== SAUSA300_0177 – Acyl-CoA dehydrogenase in Staphylococcus aureus ==

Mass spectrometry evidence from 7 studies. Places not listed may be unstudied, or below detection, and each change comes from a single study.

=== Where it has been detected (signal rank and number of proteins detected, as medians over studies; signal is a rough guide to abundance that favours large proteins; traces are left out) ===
cultured cells  rank 370 of 1400 (7 studies, 54 to 870)

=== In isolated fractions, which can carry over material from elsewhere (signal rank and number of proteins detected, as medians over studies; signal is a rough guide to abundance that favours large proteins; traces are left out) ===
cultured cells, culture medium  rank 200 of 1400 (1 study)

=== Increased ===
Staphylococcus aureus JE2 (MRSA) cultures grown on agar; growth on bovine serum vs growth on BHI: 2.4x (n=5)
Staphylococcus aureus JE2 (MRSA) cultures grown on agar; growth in milk vs growth on BHI: 2x (n=5)

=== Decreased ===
Staphylococcus aureus USA300 Lac (JE2) cells; 6 µM L15 (5 h) vs DMSO: 3.3x (n=4)
cells of Staphylococcus aureus USA300 LAC grown in TSB; 16 h vs 3 h of growth: 2.1x (n=4)
secreted proteins from Staphylococcus aureus USA300 LAC cultures grown in TSB; 6 h vs 3 h of growth: 3.9x (n=4)
secreted proteins from Staphylococcus aureus USA300 LAC cultures grown in TSB; 16 h vs 3 h of growth: 6.1x (n=4)